# GPC2 Uncharacterized protein in Gallus gallus

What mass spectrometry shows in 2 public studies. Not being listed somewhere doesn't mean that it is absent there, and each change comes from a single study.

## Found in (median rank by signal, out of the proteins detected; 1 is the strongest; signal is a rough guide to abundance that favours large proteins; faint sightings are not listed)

  chondrogenic micromass culture; rank 3600 of 5900 (1 study)

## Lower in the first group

  day 15 vs day 1 of chondrogenic culture — chondrogenic micromass cultures from chicken embryonic limb bud chondroprogenitor cells — quantified only in Day 1 (n=3)
  day 6 vs day 1 of chondrogenic culture — chondrogenic micromass cultures from chicken embryonic limb bud chondroprogenitor cells — 5.1× (n=3)

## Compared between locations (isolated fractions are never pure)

  migrasomes (collagen) vs cell body — Gallus gallus embryo cells — 2.8× higher (n=3)
  migrasomes (trypsin) vs cell body — Gallus gallus embryo cells — 2.2× higher (n=2)